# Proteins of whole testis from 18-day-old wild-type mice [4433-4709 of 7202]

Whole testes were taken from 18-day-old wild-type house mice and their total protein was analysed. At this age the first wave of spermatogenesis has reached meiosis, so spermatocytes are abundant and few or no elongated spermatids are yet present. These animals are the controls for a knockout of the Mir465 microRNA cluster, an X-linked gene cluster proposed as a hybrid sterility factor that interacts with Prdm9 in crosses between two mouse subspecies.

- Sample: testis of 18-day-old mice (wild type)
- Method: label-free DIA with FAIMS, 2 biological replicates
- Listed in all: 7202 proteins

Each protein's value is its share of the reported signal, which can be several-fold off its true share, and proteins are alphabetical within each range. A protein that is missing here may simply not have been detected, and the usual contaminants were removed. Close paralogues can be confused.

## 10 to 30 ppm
- 1700009N14Rik (GTP-binding nuclear protein Ran)
- Aars2 (Alanine--tRNA ligase, mitochondrial)
- Abhd5 (1-acylglycerol-3-phosphate O-acyltransferase ABHD5)
- Ada (Adenosine deaminase)
- Adam9 (Disintegrin and metalloproteinase domain-containing protein 9)
- Aftph (Aftiphilin)
- Ahdc1 (Transcription factor Gibbin)
- Aifm2 (Ferroptosis suppressor protein 1)
- Akr1b7 (Aldo-keto reductase family 1 member B7)
- Ankle2 (Ankyrin repeat and LEM domain-containing protein 2)
- Anln (Anillin)
- Ano1 (Anoctamin-1)
- Aox1 (Aldehyde oxidase 1)
- Ap4b1 (AP-4 complex subunit beta-1)
- Aplf (Aprataxin and PNK-like factor)
- Ar (Androgen receptor)
- Araf (Serine/threonine-protein kinase A-Raf)
- Arhgef18 (Rho guanine nucleotide exchange factor 18)
- Atg3 (Ubiquitin-like-conjugating enzyme ATG3)
- Atp11c (Phospholipid-transporting ATPase 11C)
- Atp7a (Copper-transporting ATPase 1)
- Atp9b (Probable phospholipid-transporting ATPase IIB)
- Babam1 (BRISC and BRCA1-A complex member 1)
- Baiap2l1 (BAR/IMD domain-containing adapter protein 2-like 1)
- Bccip (BRCA2 and CDKN1A-interacting protein)
- Bloc1s3 (Biogenesis of lysosome-related organelles complex 1 subunit 3)
- Bloc1s4 (Biogenesis of lysosome-related organelles complex 1 subunit 4)
- Brap (BRCA1-associated protein)
- Capn7 (Calpain-7)
- Cebpz (CCAAT/enhancer-binding protein zeta)
- Cfd (Complement factor D)
- Cfi (Complement factor I)
- Chka (Choline kinase alpha)
- Chmp5 (Charged multivesicular body protein 5)
- Chn1 (N-chimaerin)
- Ciao1 (Probable cytosolic iron-sulfur protein assembly protein CIAO1)
- Cic (Protein capicua homolog)
- Ckap2 (Cytoskeleton-associated protein 2)
- Clcn5 (H(+)/Cl(-) exchange transporter 5)
- Clp1 (Polyribonucleotide 5'-hydroxyl-kinase Clp1)
- Cmss1 (Protein CMSS1)
- Copz2 (Coatomer subunit zeta-2)
- Coro7 (Coronin-7)
- Cox20 (Cytochrome c oxidase assembly protein COX20, mitochondrial)
- Dbr1 (Lariat debranching enzyme)
- Dctn6 (Dynactin subunit 6)
- Defb19 (Beta-defensin 19)
- Dennd2b (DENN domain-containing protein 2B)
- Desi1 (Desumoylating isopeptidase 1)
- Dgat1 (Diacylglycerol O-acyltransferase 1)
- Dhcr24 (Delta(24)-sterol reductase)
- Dhx35 (RNA helicase)
- Dhx8 (ATP-dependent RNA helicase DHX8)
- Dlgap5 (Disks large-associated protein 5)
- Dnajb4 (DnaJ homolog subfamily B member 4)
- Dph1 (2-(3-amino-3-carboxypropyl)histidine synthase subunit 1)
- Dyrk1a (Dual specificity tyrosine-phosphorylation-regulated kinase 1A)
- Echdc2 (Enoyl-CoA hydratase domain-containing protein 2, mitochondrial)
- Ecm1 (Extracellular matrix protein 1)
- Eif4e2 (Eukaryotic translation initiation factor 4E type 2)
- Eipr1 (EARP and GARP complex-interacting protein 1)
- Elmod2 (ELMO domain-containing protein 2)
- Eml3 (Echinoderm microtubule-associated protein-like 3)
- Erbin (Erbin)
- Esyt1 (Extended synaptotagmin-1)
- Exosc7 (Exosome complex exonuclease RRP42)
- Fancd2 (Fanconi anemia group D2 protein homolog)
- Fbxo30 (F-box only protein 30)
- Fbxo7 (F-box only protein 7)
- Fez2 (Fasciculation and elongation protein zeta-2)
- Fibp (Acidic fibroblast growth factor intracellular-binding protein)
- Firrm (FIGNL1-interacting regulator of recombination and mitosis)
- Fkbp7 (Peptidyl-prolyl cis-trans isomerase FKBP7)
- Flvcr2 (Choline/ethanolamine transporter FLVCR2)
- Fmo1 (Flavin-containing monooxygenase 1)
- Fpgs (Folylpolyglutamate synthase, mitochondrial)
- Fut11 (GDP-fucose protein O-fucosyltransferase 4)
- Gab2 (GRB2-associated-binding protein 2)
- Gid8 (Glucose-induced degradation protein 8 homolog)
- Gins4 (DNA replication complex GINS protein SLD5)
- Glipr2 (Golgi-associated plant pathogenesis-related protein 1)
- Gm648 (Gene model 648, (NCBI))
- Gmeb1 (Glucocorticoid modulatory element-binding protein 1)
- Gopc (Golgi-associated PDZ and coiled-coil motif-containing protein)
- Gsdmd (Gasdermin-D)
- Gtf2h1 (General transcription factor IIH subunit 1)
- Gtpbp8 (GTP-binding protein 8)
- Gucy1b1 (Guanylate cyclase soluble subunit beta-1)
- Haus4 (HAUS augmin-like complex subunit 4)
- Hectd3 (E3 ubiquitin-protein ligase HECTD3)
- Hectd4 (HECT domain E3 ubiquitin protein ligase 4)
- Hira (Protein HIRA)
- Htatip2 (Protein HTATIP2)
- Ift46 (Intraflagellar transport protein 46 homolog)
- Ikbip (Inhibitor of nuclear factor kappa-B kinase-interacting protein)
- Ints14 (Integrator complex subunit 14)
- Ints8 (Integrator complex subunit 8)
- Itpr2 (Inositol 1,4,5-trisphosphate-gated calcium channel ITPR2)
- Kank1 (KN motif and ankyrin repeat domains 1)
- Kdm5a (Lysine-specific demethylase 5A)
- Klhl36 (Kelch-like protein 36)
- Larp1b (La ribonucleoprotein domain family, member 1B)
- Lars2 (Probable leucine--tRNA ligase, mitochondrial)
- Luc7l3 (Luc7-like protein 3)
- Mad1l1 (Mitotic spindle assembly checkpoint protein MAD1)
- Man1b1 (Endoplasmic reticulum mannosyl-oligosaccharide 1,2-alpha-mannosidase)
- Map4k5 (Mitogen-activated protein kinase kinase kinase kinase 5)
- Mapre2 (Microtubule-associated protein RP/EB family member 2)
- Mark4 (MAP/microtubule affinity-regulating kinase 4)
- Mast2 (Microtubule-associated serine/threonine-protein kinase 2)
- Mbtd1 (MBT domain-containing protein 1)
- Meaf6 (Chromatin modification-related protein MEAF6)
- Med10 (Mediator of RNA polymerase II transcription subunit 10)
- Med27 (Mediator of RNA polymerase II transcription subunit 27)
- Melk (Maternal embryonic leucine zipper kinase)
- Mfge8 (Lactadherin)
- Mif4gd (MIF4G domain-containing protein)
- Mrpl10 (Large ribosomal subunit protein uL10m)
- Mrpl16 (Large ribosomal subunit protein uL16m)
- Mrps10 (Small ribosomal subunit protein uS10m)
- Msi2 (RNA-binding protein Musashi homolog 2)
- Mtm1 (Myotubularin)
- Myo10 (Unconventional myosin-X)
- Myo9a (Unconventional myosin-IXa)
- Naa16 (N-alpha-acetyltransferase 16, NatA auxiliary subunit)
- Naprt (Nicotinate phosphoribosyltransferase)
- Ncald (Neurocalcin-delta)
- Nckipsd (NCK-interacting protein with SH3 domain)
- Ndufaf7 (Protein arginine methyltransferase NDUFAF7, mitochondrial)
- Ndufs5 (NADH dehydrogenase [ubiquinone] iron-sulfur protein 5)
- Nelfe (Negative elongation factor E)
- Nfia (Nuclear factor 1 A-type)
- Nkrf (NF-kappa-B-repressing factor)
- Nle1 (Notchless protein homolog 1)
- Nlrx1 (NLR family member X1)
- Nme3 (Nucleoside diphosphate kinase 3)
- Nme7 (Nucleoside diphosphate kinase homolog 7)
- Nmnat3 (Nicotinamide/nicotinic acid mononucleotide adenylyltransferase 3)
- Nom1 (Nucleolar MIF4G domain-containing protein 1)
- Nsmce3 (Non-structural maintenance of chromosomes element 3 homolog)
- Optn (Optineurin)
- Orc2 (Origin recognition complex subunit 2)
- P4ha2 (Prolyl 4-hydroxylase subunit alpha-2)
- Pakap (PALM2-AKAP2 fusion protein)
- Parl (Presenilin-associated rhomboid-like protein, mitochondrial)
- Parp12 (Protein mono-ADP-ribosyltransferase PARP12)
- Parvb (Beta-parvin)
- Pcdha3 (Protocadherin alpha 3)
- Pdcl (Phosducin-like protein)
- Pex13 (Peroxisomal membrane protein PEX13)
- Phax (Phosphorylated adapter RNA export protein)
- Phospho2 (Pyridoxal phosphate phosphatase PHOSPHO2)
- Phyh (Phytanoyl-CoA dioxygenase, peroxisomal)
- Pip4p1 (Type 1 phosphatidylinositol 4,5-bisphosphate 4-phosphatase)
- Pisd (Phosphatidylserine decarboxylase proenzyme, mitochondrial)
- Pla2g6 (85/88 kDa calcium-independent phospholipase A2)
- Plcl2 (Inactive phospholipase C-like protein 2)
- Podxl2 (Podocalyxin-like protein 2)
- Poglut1 (Protein O-glucosyltransferase 1)
- Pogz (Pogo transposable element with ZNF domain)
- Pole4 (DNA polymerase epsilon subunit 4)
- Polr1a (DNA-directed RNA polymerase I subunit RPA1)
- Polr2f (DNA-directed RNA polymerases I, II, and III subunit RPABC2)
- Polr3g (DNA-directed RNA polymerase III subunit RPC7)
- Pop4 (Ribonuclease P protein subunit p29)
- Ppip5k2 (Inositol hexakisphosphate and diphosphoinositol-pentakisphosphate kinase 2)
- Ppp1r21 (Protein phosphatase 1 regulatory subunit 21)
- Prcc (Papillary Renal Cell carcinoma (Translocation-associated))
- Prepl (Prolyl endopeptidase-like)
- Prkag1 (5'-AMP-activated protein kinase subunit gamma-1)
- Prkag2 (5'-AMP-activated protein kinase subunit gamma-2)
- Prkcd (Protein kinase C delta type)
- Prps2 (Ribose-phosphate pyrophosphokinase 2)
- Psmg3 (Proteasome assembly chaperone 3)
- Pwwp3a (PWWP domain-containing DNA repair factor 3A)
- Pygl (Glycogen phosphorylase, liver form)
- Q8C3W1 (Uncharacterized protein C1orf198 homolog)
- Q9CWU4 (UPF0690 protein C1orf52 homolog)
- Qpctl (Glutaminyl-peptide cyclotransferase-like protein)
- Qtrt2 (Queuine tRNA-ribosyltransferase accessory subunit 2)
- R3hdm1 (R3H domain containing 1)
- Rab11a (Ras-related protein Rab-11A)
- Rab33b (Ras-related protein Rab-33B)
- Rab3b (Ras-related protein Rab-3B)
- Rab3ip (Rab-3A-interacting protein)
- Rab5b (Ras-related protein Rab-5B)
- Rabl3 (Rab-like protein 3)
- Ranbp10 (Ran-binding protein 10)
- Rasal2 (RAS protein activator like 2)
- Rbm15b (Putative RNA-binding protein 15B)
- Rbm28 (RNA-binding protein 28)
- Rcor2 (REST corepressor 2)
- Renbp (N-acylglucosamine 2-epimerase)
- Rft1 (Man(5)GlcNAc(2)-PP-dolichol translocation protein RFT1)
- Rhox13 (Homeobox protein Rhox13)
- Ring1 (E3 ubiquitin-protein ligase RING1)
- Riox1 (Ribosomal oxygenase 1)
- Rmnd5a (E3 ubiquitin-protein ligase RMND5A)
- Rnf31 (E3 ubiquitin-protein ligase RNF31)
- Rogdi (Protein rogdi homolog)
- Ropn1l (Ropporin-1-like protein)
- Rpp38 (Ribonuclease P protein subunit p38)
- Rps6kb1 (Ribosomal protein S6 kinase beta-1)
- Rtl8b (CAAX box 1 homolog A (Human))
- S100pbp (S100P-binding protein)
- Sbf2 (Myotubularin-related protein 13)
- Scai (Protein SCAI)
- Sco1 (Protein SCO1 homolog, mitochondrial)
- Septin6 (Septin-6)
- Serinc1 (Serine incorporator 1)
- Serpini1 (Neuroserpin)
- Sestd1 (SEC14 domain and spectrin repeat-containing protein 1)
- Slc30a5 (Proton-coupled zinc antiporter SLC30A5)
- Slc44a1 (Choline transporter-like protein 1)
- Smarcd1 (SWI/SNF-related matrix-associated actin-dependent regulator of chromatin subfamily D member 1)
- Smg1 (Serine/threonine-protein kinase SMG1)
- Smpd1 (Sphingomyelin phosphodiesterase)
- Snf8 (Vacuolar-sorting protein SNF8)
- Snx7 (Sorting nexin-7)
- Sowahc (Ankyrin repeat domain-containing protein SOWAHC)
- Spast (Spastin)
- Spats2 (Spermatogenesis-associated serine-rich protein 2)
- Spcs3 (Signal peptidase complex subunit 3)
- Spg21 (Maspardin)
- Spns1 (Protein spinster homolog 1)
- Sptlc2 (Serine palmitoyltransferase 2)
- Ssh2 (Protein phosphatase Slingshot homolog 2)
- Stard7 (StAR-related lipid transfer protein 7, mitochondrial)
- Steap3 (Metalloreductase STEAP3)
- Stk10 (Serine/threonine-protein kinase 10)
- Stk11 (Serine/threonine-protein kinase STK11)
- Stk11ip (Serine/threonine-protein kinase 11-interacting protein)
- Stk25 (Serine/threonine-protein kinase 25)
- Stk33 (Serine/threonine-protein kinase 33)
- Stx6 (Syntaxin-6)
- Sun1 (SUN domain-containing protein 1)
- Suox (Sulfite oxidase, mitochondrial)
- Susd3 (Sushi domain-containing protein 3)
- Syce2 (Synaptonemal complex central element protein 2)
- Tap2 (Antigen peptide transporter 2)
- Tbc1d25 (TBC1 domain family member 25)
- Tcaf2 (TRPM8 channel-associated factor 2)
- Tdp1 (Tyrosyl-DNA phosphodiesterase 1)
- Tdp2 (Tyrosyl-DNA phosphodiesterase 2)
- Tdrd12 (Putative ATP-dependent RNA helicase TDRD12)
- Telo2 (Telomere length regulation protein TEL2 homolog)
- Tha1 (L-threonine aldolase)
- Timmdc1 (Complex I assembly factor TIMMDC1, mitochondrial)
- Tinf2 (TERF1-interacting nuclear factor 2)
- Tma16 (Translation machinery-associated protein 16)
- Tmed1 (Transmembrane emp24 domain-containing protein 1)
- Tmem214 (Transmembrane protein 214)
- Tmem263 (Transmembrane protein 263)
- Tmub1 (Transmembrane and ubiquitin-like domain-containing protein 1)
- Tor1a (Torsin-1A)
- Trim41 (E3 ubiquitin-protein ligase TRIM41)
- Trp53rka (non-specific serine/threonine protein kinase)
- Txlng (Gamma-taxilin)
- Txndc16 (Thioredoxin domain-containing protein 16)
- Ube2h (Ubiquitin-conjugating enzyme E2 H)
- Vps37a (Vacuolar protein sorting-associated protein 37A)
- Vps8 (Vacuolar protein sorting-associated protein 8 homolog)
- Wars2 (Tryptophan--tRNA ligase, mitochondrial)
- Washc4 (WASH complex subunit 4)
- Wdr46 (WD repeat-containing protein 46)
- Wdr90 (WD repeat-containing protein 90)
- Wiz (Protein Wiz)
- Xdh (Xanthine dehydrogenase/oxidase)
- Xlr5b (X-linked lymphocyte-regulated 5B)
- Ythdf1 (YTH domain-containing family protein 1)
- Zc3h18 (Zinc finger CCCH domain-containing protein 18)
- Zfand6 (AN1-type zinc finger protein 6)
- Zfyve1 (Zinc finger FYVE domain-containing protein 1)
- Zfyve21 (Zinc finger FYVE domain-containing protein 21)
- Znf318 (Zinc finger protein 318)
- Znf800 (Zinc finger protein 800)
- Zwilch (Protein zwilch homolog)